**Probable helicase senataxin (Setx), Mus musculus**

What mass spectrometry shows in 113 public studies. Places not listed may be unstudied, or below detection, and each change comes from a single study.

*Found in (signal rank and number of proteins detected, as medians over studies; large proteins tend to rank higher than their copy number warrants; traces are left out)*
• lymph node T cells; no. 940 of 7000 (1 study)
• activated CD4+ T cells; no. 790 of 4600 (2 studies, 660 to 910)
• spermatogonia; no. 1300 of 5900 (2 studies, 980 to 1600)
• naive CD4+ T cells; no. 1200 of 4200 (2 studies, 1000 to 1400)
• B cells; no. 1700 of 6800 (2 studies, 600 to 2800)
• Th2 cells; no. 1800 of 7200 (2 studies, 940 to 2700)
• induced regulatory T cells; no. 1300 of 3800 (1 study)
• MH22a cells; no. 1900 of 6300 (1 study)
• CD4+ T cells; no. 2100 of 7100 (5 studies, 1100 to 4400)
• E0771 cells; no. 1900 of 6000 (1 study)
• round spermatids; no. 2200 of 6100 (2 studies, 680 to 3600)
• testis; no. 2300 of 6600 (6 studies, 400 to 3400)
• spermatocytes; no. 2400 of 7000 (1 study)
• activated splenocytes; no. 2100 of 5000 (1 study)
• naive CD8+ T cells; no. 2100 of 4700 (2 studies, 1500 to 2600)
• ML-1 cells; no. 2500 of 7000 (1 study)
• lung adenocarcinoma cells; no. 2300 of 5500 (1 study)
• gastruloids; no. 2400 of 5500 (1 study)
• cortical GFP-negative cells; no. 2100 of 3900 (2 studies, 920 to 3200)
• Th17 cells; no. 2600 of 6000 (1 study)
• hepatoma cells; no. 3100 of 8600 (1 study)
• embryonic stem cells; no. 2400 of 5300 (20 studies, middle half 2200 to 3300)
• spleen B cells; no. 2800 of 5900 (2 studies, 2400 to 3200)
• peritoneal macrophages; no. 3100 of 6800 (1 study)
• blood progenitor cells; no. 3400 of 8300 (1 study)
• Hepa 1-6 cells; no. 3400 of 7800 (1 study)
• activated B cells; no. 3600 of 7800 (2 studies, 2500 to 4600)
• cytotoxic T cells; no. 3200 of 6300 (2 studies, 2800 to 3700)
• B16-F10 cells; no. 3500 of 7400 (1 study)
• pelvis; no. 3300 of 6100 (1 study)
• peritoneal exudate cells; no. 2900 of 4700 (1 study)
• pluripotent stem cells; no. 3500 of 7000 (1 study)
• γδT17 cells; no. 3400 of 6100 (1 study)
• T cells; no. 3600 of 6800 (2 studies, 3000 to 4200)
• CD8+ T cells; no. 3600 of 6800 (7 studies, 2800 to 4000)
• Hoxb8 progenitor cells; no. 3100 of 4800 (1 study)
• retina; no. 3900 of 7300 (1 study)
• mini-oocytes; no. 3600 of 6000 (1 study)
• femur; no. 3700 of 6200 (1 study)
• bone marrow-derived macrophages; no. 4100 of 7800 (1 study)
• liver; no. 3500 of 5600 (6 studies, 1200 to 4500)
• BV-2 cells; no. 4300 of 8100 (1 study)
• forearm bone; no. 3900 of 6400 (1 study)
• AML cells; no. 3600 of 5600 (1 study)
• thymus; no. 4400 of 8000 (1 study)
• Ba/F3 cells; no. 4000 of 5700 (1 study)
• CGR8 cells; no. 4100 of 6000 (1 study)
• IMG microglial cells; no. 5200 of 8100 (1 study)
• posterior presomitic mesoderm; no. 5200 of 7800 (1 study)
• somites; no. 5300 of 7800 (1 study)
• colon epithelial cells; no. 5300 of 7700 (1 study)
• embryonic fibroblasts; no. 5500 of 8000 (2 studies, 5300 to 5600)
• MIN6 cells; no. 5700 of 8300 (1 study)
• glomeruli; no. 6300 of 9700 (1 study)
• kidney; no. 6700 of 11000 (1 study)
• brain; no. 6900 of 9900 (1 study)

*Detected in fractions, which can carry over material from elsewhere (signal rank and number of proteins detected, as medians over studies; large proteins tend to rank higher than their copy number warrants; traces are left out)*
• pachytene/diplotene/diakinesis spermatocytes, chromatin; no. 570 of 2000 (1 study)
• dermal microvascular endothelial cells, extracellular vesicles; no. 810 of 3300 (1 study)
• embryonic stem cells, mitotic chromosomes; no. 810 of 3100 (1 study)
• pluripotent stem cells, chromatin; no. 1200 of 5600 (1 study)
• embryonic stem cells, chromatin; no. 1100 of 3900 (4 studies, 680 to 2200)
• early differentiated embryonic stem cells, chromatin; no. 1200 of 4200 (1 study)
• striatum, synaptosomes; no. 1800 of 7800 (1 study)

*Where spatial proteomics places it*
• nucleus, non-chromatin; E14TG2a cells

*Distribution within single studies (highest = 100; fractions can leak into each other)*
• liver 100, kidney 25, brain 24
• fractions of neural stem cells: cytosol 100, whole 50, nucleus 9

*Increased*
• leukemia with heterozygous mutant IL7R vs control pro/pre-B cells — sorted CD45-intermediate B220-intermediate IgM-negative pro- and pre-B cell precursors from bone marrow of mice — 1.8x (n=3)
• 24 h of epiblast-like cell induction vs untreated — mouse embryonic stem cells (E14TG2a) differentiated towards epiblast-like cells — 1.7x (n=4)
• 48 h vs 0 h — mouse embryonic stem cell-derived gastruloids — 4.2x (n=3)
• 72 h vs 0 h — mouse embryonic stem cell-derived gastruloids — 2.6x (n=3)
• NPLC0393 vs no NPLC0393, both with CCl4 — liver of male C57BL/6 mice — 2x (n=3)
• 4F mini-oocytes (day 21) vs in vivo fully grown oocytes — oocyte-like cells (mini-oocytes) induced in culture from mouse embryonic stem cells vs fully grown oocytes collected from ovaries of mice — 1.7x (n=3)
• cerulein-induced acute pancreatitis vs sham — pancreas of mice — 1.6x (n=6)
• zygotene vs leptotene spermatocytes — sorted male germ cells from mouse testis — 4.4x (n=3)
• early pachytene vs zygotene spermatocytes — sorted male germ cells from mouse testis — 3.2x (n=3)

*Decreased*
• LPS + IL-4 stimulation vs naive — primary B cells from mouse lymph nodes, activated in culture — 1.6x (n=3)
• activated vs naive — primary B cells from mouse lymph nodes — 2.6x (n=3)
• LPS and IL-4 (24 h) vs naive — CD19+ B cells sorted from lymph nodes of adult C57BL/6 mice — 2.1x (n=3)
• Compound 27 Elovl1 inhibitor (5 days) vs vehicle — cytoplasmic fraction of bone marrow cells from INR leukemic mice co-cultured with bone marrow endothelial cells — 1.5x (n=3)
• CD3/CD28 activation for 24 h vs non-stimulated, empty vector — primary CD4+ T cells from mice transduced with an empty vector — 1.7x (n=4)
• CD3/CD28 activation for 48 h vs non-stimulated, empty vector — primary CD4+ T cells from mice transduced with an empty vector — 1.6x (n=4)
• 200 nM halofuginone (5 h) vs untreated, in eIF2α S/S cells — mouse embryonic fibroblasts with wild-type eIF2α (S/S) — 1.3x (n=2)
• Elp3 knockout vs control, both with 50 nM rapamycin — mouse EPP2 pancreatic cancer cells with doxycycline-induced Cas9 — 1.6x (n=5)
• 96 h vs 0 h — mouse embryonic stem cell-derived gastruloids — 2.5x (n=3)
• IL-4 vs untreated — cultured primary mouse mast cells — 2x (n=4)
• IgE and IL-4 vs untreated — cultured primary mouse mast cells — 1.7x (n=4)
• IgE, IL-4 and IL-33 vs untreated — cultured primary mouse mast cells — 2.1x (n=4)

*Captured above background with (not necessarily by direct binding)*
• HA-IKZF1 wild-type pull-down vs control cells pull-down — anti-HA pull-downs from mouse B3 pre-B cells — 16x (n=3)
• FLAG-Eif4a2 PTC pull-down vs empty FLAG vector — anti-FLAG pull-downs from Eif4a2-knockout mouse embryonic stem cells — 24x (n=3)
• Zbtb2-FLAG pull-down vs untagged wild-type control pull-down — anti-FLAG pull-downs from nuclear lysates of mouse E14 embryonic stem cells grown in serum-LIF for 48 h — 5.1x (n=3)
• SPIC-GFP pull-down vs wild-type control pull-down, 2i inhibitors and LIF for 3 days — anti-GFP pull-downs from nuclear extracts of mouse E14 embryonic stem cells — 4.7x (n=3)

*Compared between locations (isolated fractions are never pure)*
• GFP-positive interneurons vs GFP-negative cells, both from sham mice — Mus musculus — 2.3x lower (n=6)
• BFP-positive vs reporter-negative cells — FACS-sorted cells from mouse embryonic stem cell-derived gastruloids — 2.1x higher (n=3)
• RFP-positive vs reporter-negative cells — FACS-sorted cells from mouse embryonic stem cell-derived gastruloids — 1.9x lower (n=3)
• liver vs brain — Mus musculus — 4.1x higher (n=2)
• nucleus vs whole cell input — mouse neural stem cells — 4x lower (n=4)
• nucleus vs cytosol — mouse neural stem cells — 8.7x lower (n=4)

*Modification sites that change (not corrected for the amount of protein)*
• S1376 phosphorylation (A2AKX3): quizartinib (1.5 h) vs untreated — mouse Ba/F3 cells expressing FLT3-ITD with the insertion in the juxtamembrane domain — 2x higher (n=4)